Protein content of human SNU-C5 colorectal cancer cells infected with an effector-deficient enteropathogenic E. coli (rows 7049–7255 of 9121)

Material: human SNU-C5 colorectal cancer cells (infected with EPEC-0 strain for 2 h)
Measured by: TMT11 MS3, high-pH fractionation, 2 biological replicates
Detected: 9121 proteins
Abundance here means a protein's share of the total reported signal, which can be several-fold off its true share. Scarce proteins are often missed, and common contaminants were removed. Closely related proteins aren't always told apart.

7049. TAF11 (Transcription initiation factor TFIID subunit 11) from Homo sapiens | 6.3 ppm, detected in 1 of 2
7050. ABTB2 (Ankyrin repeat and BTB/POZ domain-containing protein 2) from Homo sapiens | 6.3 ppm
7051. SPG11 (Spatacsin) from Homo sapiens | 6.3 ppm
7052. malP (Maltodextrin phosphorylase) from Escherichia coli | 6.3 ppm
7053. DGKZ (Diacylglycerol kinase zeta) from Homo sapiens | 6.3 ppm
7054. hchA (Protein/nucleic acid deglycase 1) from Escherichia coli | 6.2 ppm
7055. ADARB1 (Double-stranded RNA-specific editase 1) from Homo sapiens | 6.2 ppm
7056. ZFYVE27 (Protrudin) from Homo sapiens | 6.2 ppm
7057. tamB (Translocation and assembly module subunit TamB) from Escherichia coli | 6.2 ppm, detected in 1 of 2
7058. slyA (Transcriptional regulator SlyA) from Escherichia coli | 6.2 ppm
7059. ALG3 (Dol-P-Man:Man(5)GlcNAc(2)-PP-Dol alpha-1,3-mannosyltransferase) from Homo sapiens | 6.2 ppm
7060. ANKRD50 (Ankyrin repeat domain-containing protein 50) from Homo sapiens | 6.2 ppm, detected in 1 of 2
7061. engB (Probable GTP-binding protein EngB) from Escherichia coli | 6.2 ppm
7062. hxpA (Hexitol phosphatase A) from Escherichia coli | 6.2 ppm
7063. MAP1LC3B (Microtubule-associated protein 1 light chain 3 beta) from Homo sapiens | 6.2 ppm
7064. ZBED4 (Zinc finger BED domain-containing protein 4) from Homo sapiens | 6.2 ppm
7065. proV (Glycine betaine/proline betaine transport system ATP-binding protein ProV) from Escherichia coli | 6.2 ppm
7066. TSC22D2 (TSC22 domain family protein 2) from Homo sapiens | 6.2 ppm
7067. DEF6 (Differentially expressed in FDCP 6 homolog) from Homo sapiens | 6.1 ppm
7068. sseA (3-mercaptopyruvate sulfurtransferase) from Escherichia coli | 6.1 ppm
7069. ZFAND5 (AN1-type zinc finger protein 5) from Homo sapiens | 6.1 ppm
7070. PFKFB4 (6-phosphofructo-2-kinase/fructose-2,6-bisphosphatase 4) from Homo sapiens | 6.1 ppm
7071. ZBTB43 (Zinc finger and BTB domain-containing protein 43) from Homo sapiens | 6.1 ppm
7072. JUN (Transcription factor Jun) from Homo sapiens | 6.1 ppm, detected in 1 of 2
7073. SHKBP1 (SH3KBP1-binding protein 1) from Homo sapiens | 6.1 ppm
7074. PTPRJ (Receptor-type tyrosine-protein phosphatase eta) from Homo sapiens | 6.1 ppm
7075. lexA (LexA repressor) from Escherichia coli | 6.1 ppm
7076. PCBD2 (Pterin-4-alpha-carbinolamine dehydratase 2) from Homo sapiens | 6.1 ppm, detected in 1 of 2
7077. CTH (Cystathionine gamma-lyase) from Homo sapiens | 6.1 ppm
7078. ZFAND1 (AN1-type zinc finger protein 1) from Homo sapiens | 6.1 ppm, detected in 1 of 2
7079. SIKE1 (Suppressor of IKBKE 1) from Homo sapiens | 6.1 ppm
7080. PHLDA3 (Pleckstrin homology-like domain family A member 3) from Homo sapiens | 6.1 ppm
7081. fmt (Methionyl-tRNA formyltransferase) from Escherichia coli | 6.1 ppm
7082. ARHGAP19 (Rho GTPase-activating protein 19) from Homo sapiens | 6.1 ppm
7083. TMEM147 (BOS complex subunit TMEM147) from Homo sapiens | 6 ppm
7084. chuW (Anaerobilin synthase) from Escherichia coli | 6 ppm, detected in 1 of 2
7085. ycfP (UPF0227 protein YcfP) from Escherichia coli | 6 ppm
7086. ULBP1 (UL16-binding protein 1) from Homo sapiens | 6 ppm, detected in 1 of 2
7087. ELF3 (ETS-related transcription factor Elf-3) from Homo sapiens | 6 ppm
7088. CENPS (Centromere protein S) from Homo sapiens | 6 ppm
7089. PHLPP1 (PH domain leucine-rich repeat-containing protein phosphatase 1) from Homo sapiens | 6 ppm
7090. SGK3 (Serine/threonine-protein kinase Sgk3) from Homo sapiens | 6 ppm
7091. ribB (3,4-dihydroxy-2-butanone 4-phosphate synthase) from Escherichia coli | 6 ppm
7092. yggE (Uncharacterized protein YggE) from Escherichia coli | 6 ppm
7093. TMC4 (Voltage-gated chloride channel TMC4) from Homo sapiens | 6 ppm
7094. TMEM131 (Transmembrane protein 131) from Homo sapiens | 6 ppm, detected in 1 of 2
7095. MTFMT (Methionyl-tRNA formyltransferase, mitochondrial) from Homo sapiens | 6 ppm
7096. mfd (Transcription-repair-coupling factor) from Escherichia coli | 6 ppm
7097. BOLA1 (BolA-like protein 1) from Homo sapiens | 6 ppm, detected in 1 of 2
7098. PIGA (Phosphatidylinositol N-acetylglucosaminyltransferase subunit A) from Homo sapiens | 6 ppm
7099. proC (Pyrroline-5-carboxylate reductase) from Escherichia coli | 6 ppm
7100. MT-ND4 (NADH-ubiquinone oxidoreductase chain 4) from Homo sapiens | 6 ppm, detected in 1 of 2
7101. DENND11 (DENN domain-containing protein 11) from Homo sapiens | 6 ppm
7102. NLRX1 (NLR family member X1) from Homo sapiens | 6 ppm
7103. ybcJ (Putative RNA-binding protein YbcJ) from Escherichia coli | 6 ppm
7104. INTS15 (Integrator complex subunit 15) from Homo sapiens | 6 ppm
7105. MLXIP (MLX-interacting protein) from Homo sapiens | 5.9 ppm
7106. gor (Glutathione reductase) from Escherichia coli | 5.9 ppm
7107. CES3 (Carboxylesterase 3) from Homo sapiens | 5.9 ppm
7108. NSUN3 (tRNA (cytosine(34)-C(5))-methyltransferase, mitochondrial) from Homo sapiens | 5.9 ppm
7109. MT-CYB (Cytochrome b) from Homo sapiens | 5.9 ppm, detected in 1 of 2
7110. yhjJ (Protein YhjJ) from Escherichia coli | 5.9 ppm
7111. SLC35A3 (UDP-N-acetylglucosamine transporter) from Homo sapiens | 5.9 ppm, detected in 1 of 2
7112. SNX29 (Sorting nexin-29) from Homo sapiens | 5.9 ppm
7113. EIF2AK3 (Eukaryotic translation initiation factor 2-alpha kinase 3) from Homo sapiens | 5.9 ppm
7114. ybjX (Uncharacterized protein YbjX) from Escherichia coli | 5.9 ppm
7115. ZCCHC10 (Zinc finger CCHC domain-containing protein 10) from Homo sapiens | 5.9 ppm
7116. ZRSR2 (U2 small nuclear ribonucleoprotein auxiliary factor 35 kDa subunit-related protein 2) from Homo sapiens | 5.9 ppm, detected in 1 of 2
7117. HYCC2 (Hyccin 2) from Homo sapiens | 5.9 ppm
7118. cra (Catabolite repressor/activator) from Escherichia coli | 5.9 ppm
7119. RAB11FIP2 (Rab11 family-interacting protein 2) from Homo sapiens | 5.9 ppm
7120. AHCYL2 (Adenosylhomocysteinase 3) from Homo sapiens | 5.9 ppm
7121. ACTN2 (Alpha-actinin-2) from Homo sapiens | 5.9 ppm, detected in 1 of 2
7122. MAML1 (Mastermind-like protein 1) from Homo sapiens | 5.8 ppm
7123. INAVA (Innate immunity activator protein) from Homo sapiens | 5.8 ppm
7124. CCND1 (G1/S-specific cyclin-D1) from Homo sapiens | 5.8 ppm
7125. PRKCQ (Protein kinase C theta type) from Homo sapiens | 5.8 ppm
7126. ydjA (Putative NAD(P)H nitroreductase YdjA) from Escherichia coli | 5.8 ppm
7127. eptB (Kdo(2)-lipid A phosphoethanolamine 7''-transferase) from Escherichia coli | 5.8 ppm, detected in 1 of 2
7128. ZNF16 (Zinc finger protein 16) from Homo sapiens | 5.8 ppm
7129. gltL (Glutamate/aspartate import ATP-binding protein GltL) from Escherichia coli | 5.8 ppm
7130. MACIR (Macrophage immunometabolism regulator) from Homo sapiens | 5.8 ppm
7131. RBSN (Rabenosyn-5) from Homo sapiens | 5.8 ppm
7132. PAAT (ATPase PAAT) from Homo sapiens | 5.8 ppm
7133. DCAKD (Dephospho-CoA kinase domain-containing protein) from Homo sapiens | 5.8 ppm
7134. NRP2 (Neuropilin-2) from Homo sapiens | 5.8 ppm
7135. SDCCAG8 (Serologically defined colon cancer antigen 8) from Homo sapiens | 5.8 ppm
7136. SH3BP5L (SH3 domain-binding protein 5-like) from Homo sapiens | 5.8 ppm
7137. RERE (Arginine-glutamic acid dipeptide repeats protein) from Homo sapiens | 5.8 ppm
7138. SSX2IP (Afadin- and alpha-actinin-binding protein) from Homo sapiens | 5.8 ppm
7139. APAF1 (Apoptotic protease-activating factor 1) from Homo sapiens | 5.8 ppm
7140. NR4A1 (Nuclear receptor subfamily 4immunitygroup A member 1) from Homo sapiens | 5.8 ppm
7141. phoP (Transcriptional regulatory protein PhoP) from Escherichia coli | 5.8 ppm
7142. STARD3NL (STARD3 N-terminal-like protein) from Homo sapiens | 5.8 ppm
7143. STARD9 (StAR-related lipid transfer protein 9) from Homo sapiens | 5.8 ppm, detected in 1 of 2
7144. TRUB2 (Pseudouridylate synthase TRUB2, mitochondrial) from Homo sapiens | 5.8 ppm
7145. PNPLA2 (Patatin-like phospholipase domain-containing protein 2) from Homo sapiens | 5.7 ppm, detected in 1 of 2
7146. G6PC3 (Glucose-6-phosphatase 3) from Homo sapiens | 5.7 ppm, detected in 1 of 2
7147. pyrE (Orotate phosphoribosyltransferase) from Escherichia coli | 5.7 ppm
7148. EXO1 (Exonuclease 1) from Homo sapiens | 5.7 ppm
7149. CNKSR1 (Connector enhancer of kinase suppressor of ras 1) from Homo sapiens | 5.7 ppm
7150. TMEM62 (Transmembrane protein 62) from Homo sapiens | 5.7 ppm
7151. yrdA (Protein YrdA) from Escherichia coli | 5.7 ppm
7152. ZBTB14 (Zinc finger and BTB domain-containing protein 14) from Homo sapiens | 5.7 ppm
7153. NBEA (Neurobeachin) from Homo sapiens | 5.7 ppm, detected in 1 of 2
7154. proX (Glycine betaine/proline betaine-binding periplasmic protein) from Escherichia coli | 5.7 ppm
7155. FAM241A (Uncharacterized protein FAM241A) from Homo sapiens | 5.7 ppm
7156. CCDC18 (Coiled-coil domain-containing protein 18) from Homo sapiens | 5.7 ppm, detected in 1 of 2
7157. trhP (tRNA hydroxylation protein P) from Escherichia coli | 5.7 ppm
7158. LRRC14 (Leucine-rich repeat-containing protein 14) from Homo sapiens | 5.7 ppm
7159. PHF20L1 (PHD finger protein 20-like protein 1) from Homo sapiens | 5.7 ppm
7160. ubiE (Ubiquinone/menaquinone biosynthesis C-methyltransferase UbiE) from Escherichia coli | 5.7 ppm
7161. pth (Peptidyl-tRNA hydrolase) from Escherichia coli | 5.6 ppm
7162. PLEKHB2 (Pleckstrin homology domain-containing family B member 2) from Homo sapiens | 5.6 ppm
7163. SLC9A2 (Sodium/hydrogen exchanger 2) from Homo sapiens | 5.6 ppm
7164. CUEDC1 (CUE domain-containing protein 1) from Homo sapiens | 5.6 ppm
7165. ARHGEF3 (Rho guanine nucleotide exchange factor 3) from Homo sapiens | 5.6 ppm
7166. FUT6 (4-galactosyl-N-acetylglucosaminide 3-alpha-L-fucosyltransferase FUT6) from Homo sapiens | 5.6 ppm
7167. glnK (Nitrogen regulatory protein GlnK) from Escherichia coli | 5.6 ppm
7168. TMEM135 (Transmembrane protein 135) from Homo sapiens | 5.6 ppm, detected in 1 of 2
7169. MCM8 (DNA helicase MCM8) from Homo sapiens | 5.6 ppm
7170. POTEF (POTE ankyrin domain family member F) from Homo sapiens | 5.6 ppm
7171. RPS6KC1 (Ribosomal protein S6 kinase delta-1) from Homo sapiens | 5.6 ppm
7172. cmk (Cytidylate kinase) from Escherichia coli | 5.6 ppm
7173. FEZ2 (Fasciculation and elongation protein zeta-2) from Homo sapiens | 5.6 ppm
7174. SETMAR (Histone-lysine N-methyltransferase SETMAR) from Homo sapiens | 5.6 ppm
7175. etp (Low molecular weight protein-tyrosine-phosphatase Etp) from Escherichia coli | 5.6 ppm
7176. ftsA (Cell division protein FtsA) from Escherichia coli | 5.6 ppm
7177. CASP9 (Caspase-9) from Homo sapiens | 5.6 ppm
7178. CDK8 (Cyclin-dependent kinase 8) from Homo sapiens | 5.6 ppm
7179. CD58 (Lymphocyte function-associated antigen 3) from Homo sapiens | 5.6 ppm
7180. TNFSF15 (Tumor necrosis factor ligand superfamily member 15) from Homo sapiens | 5.5 ppm
7181. TEX2 (Testis-expressed protein 2) from Homo sapiens | 5.5 ppm
7182. PWWP3A (PWWP domain-containing DNA repair factor 3A) from Homo sapiens | 5.5 ppm
7183. VRK3 (Serine/threonine-protein kinase VRK3) from Homo sapiens | 5.5 ppm
7184. STK17B (Serine/threonine-protein kinase 17B) from Homo sapiens | 5.5 ppm
7185. ANKRD27 (Ankyrin repeat domain-containing protein 27) from Homo sapiens | 5.5 ppm
7186. DDX59 (Probable ATP-dependent RNA helicase DDX59) from Homo sapiens | 5.5 ppm
7187. ATP7A (Copper-transporting ATPase 1) from Homo sapiens | 5.5 ppm
7188. PPP2R2D (Serine/threonine-protein phosphatase 2A 55 kDa regulatory subunit B delta isoform) from Homo sapiens | 5.5 ppm
7189. SPNS1 (Protein spinster homolog 1) from Homo sapiens | 5.5 ppm
7190. DGUOK (Deoxyguanosine kinase, mitochondrial) from Homo sapiens | 5.5 ppm
7191. CYTH2 (Cytohesin-2) from Homo sapiens | 5.5 ppm, detected in 1 of 2
7192. PBX2 (Pre-B-cell leukemia transcription factor 2) from Homo sapiens | 5.5 ppm
7193. roxA (Ribosomal protein uL16 3-hydroxylase) from Escherichia coli | 5.4 ppm
7194. RUFY3 (Protein RUFY3) from Homo sapiens | 5.4 ppm
7195. CLN8 (Protein CLN8) from Homo sapiens | 5.4 ppm
7196. SEC14L1 (SEC14-like protein 1) from Homo sapiens | 5.4 ppm
7197. metN (Methionine import ATP-binding protein MetN) from Escherichia coli | 5.4 ppm
7198. UBXN2B (UBX domain-containing protein 2B) from Homo sapiens | 5.4 ppm
7199. PIAS1 (E3 SUMO-protein ligase PIAS1) from Homo sapiens | 5.4 ppm, detected in 1 of 2
7200. cyaA (Adenylate cyclase) from Escherichia coli | 5.4 ppm
7201. yqhD (NADPH-dependent aldehyde reductase YqhD) from Escherichia coli | 5.4 ppm
7202. ATP4A (Potassium-transporting ATPase alpha chain 1) from Homo sapiens | 5.4 ppm
7203. GDPD1 (Lysophospholipase D GDPD1) from Homo sapiens | 5.4 ppm
7204. ANKRD10 (Ankyrin repeat domain-containing protein 10) from Homo sapiens | 5.4 ppm
7205. METAP1D (Methionine aminopeptidase 1D, mitochondrial) from Homo sapiens | 5.4 ppm
7206. KIAA1217 (Sickle tail protein homolog) from Homo sapiens | 5.4 ppm
7207. TENT2 (Poly(A) RNA polymerase GLD2) from Homo sapiens | 5.4 ppm
7208. ygiB (UPF0441 protein YgiB) from Escherichia coli | 5.4 ppm
7209. TLCD1 (TLC domain-containing protein 1) from Homo sapiens | 5.4 ppm, detected in 1 of 2
7210. NGRN (Neugrin) from Homo sapiens | 5.4 ppm
7211. KLF10 (Krueppel-like factor 10) from Homo sapiens | 5.4 ppm
7212. MTRF1L (Peptide chain release factor 1-like, mitochondrial) from Homo sapiens | 5.4 ppm
7213. coaBC (Coenzyme A biosynthesis bifunctional protein CoaBC) from Escherichia coli | 5.3 ppm
7214. TMEM167B (Protein kish-B) from Homo sapiens | 5.3 ppm
7215. dcp (Dipeptidyl carboxypeptidase) from Escherichia coli | 5.3 ppm
7216. ACTN3 (Alpha-actinin-3) from Homo sapiens | 5.3 ppm, detected in 1 of 2
7217. TTC14 (Tetratricopeptide repeat protein 14) from Homo sapiens | 5.3 ppm
7218. ASB1 (Ankyrin repeat and SOCS box protein 1) from Homo sapiens | 5.3 ppm
7219. CHSY1 (Chondroitin sulfate synthase 1) from Homo sapiens | 5.3 ppm
7220. secF (Protein translocase subunit SecF) from Escherichia coli | 5.3 ppm
7221. EPC2 (Enhancer of polycomb homolog 2) from Homo sapiens | 5.3 ppm
7222. murE (UDP-N-acetylmuramoyl-L-alanyl-D-glutamate--2,6-diaminopimelate ligase) from Escherichia coli | 5.3 ppm
7223. SIAH1 (E3 ubiquitin-protein ligase SIAH1) from Homo sapiens | 5.3 ppm
7224. FBXO42 (F-box only protein 42) from Homo sapiens | 5.3 ppm
7225. pheA (Bifunctional chorismate mutase/prephenate dehydratase) from Escherichia coli | 5.2 ppm
7226. NFIA (Nuclear factor 1 A-type) from Homo sapiens | 5.2 ppm
7227. gloC (Hydroxyacylglutathione hydrolase GloC) from Escherichia coli | 5.2 ppm
7228. ATM (Serine-protein kinase ATM) from Homo sapiens | 5.2 ppm
7229. PAK6 (Serine/threonine-protein kinase PAK 6) from Homo sapiens | 5.2 ppm
7230. NDFIP2 (NEDD4 family-interacting protein 2) from Homo sapiens | 5.2 ppm
7231. SLC1A1 (Excitatory amino acid transporter 3) from Homo sapiens | 5.2 ppm
7232. MSL3 (MSL complex subunit 3) from Homo sapiens | 5.2 ppm
7233. metH (Methionine synthase) from Escherichia coli | 5.2 ppm
7234. HSPA1L (Heat shock 70 kDa protein 1-like) from Homo sapiens | 5.2 ppm
7235. FBXO45 (F-box/SPRY domain-containing protein 1) from Homo sapiens | 5.2 ppm
7236. MYORG (Myogenesis-regulating glycosidase) from Homo sapiens | 5.2 ppm, detected in 1 of 2
7237. cysN (Sulfate adenylyltransferase subunit 1) from Escherichia coli | 5.2 ppm
7238. NCBP2AS2 (Protein NCBP2AS2) from Homo sapiens | 5.2 ppm
7239. SFXN2 (Sideroflexin-2) from Homo sapiens | 5.2 ppm
7240. ribA (GTP cyclohydrolase-2) from Escherichia coli | 5.2 ppm
7241. GPSM2 (G-protein-signaling modulator 2) from Homo sapiens | 5.2 ppm
7242. JTB (Protein JTB) from Homo sapiens | 5.2 ppm, detected in 1 of 2
7243. STING1 (Stimulator of interferon genes protein) from Homo sapiens | 5.2 ppm
7244. NEK4 (Serine/threonine-protein kinase Nek4) from Homo sapiens | 5.2 ppm
7245. yiaD (Probable lipoprotein YiaD) from Escherichia coli | 5.2 ppm, detected in 1 of 2
7246. TMEM88 (Transmembrane protein 88) from Homo sapiens | 5.2 ppm
7247. PIGW (Glucosaminyl-phosphatidylinositol-acyltransferase PIGW) from Homo sapiens | 5.2 ppm
7248. DDX12P (Putative ATP-dependent DNA helicase DDX12) from Homo sapiens | 5.2 ppm, detected in 1 of 2
7249. BBLN (Bublin coiled-coil protein) from Homo sapiens | 5.2 ppm, detected in 1 of 2
7250. STK17A (Serine/threonine-protein kinase 17A) from Homo sapiens | 5.2 ppm
7251. CCP110 (Centriolar coiled-coil protein of 110 kDa) from Homo sapiens | 5.2 ppm
7252. PXK (PX domain-containing protein kinase-like protein) from Homo sapiens | 5.2 ppm
7253. CPVL (Probable serine carboxypeptidase CPVL) from Homo sapiens | 5.2 ppm
7254. msbA (ATP-dependent lipid A-core flippase) from Escherichia coli | 5.2 ppm
7255. JADE1 (Protein Jade-1) from Homo sapiens | 5.2 ppm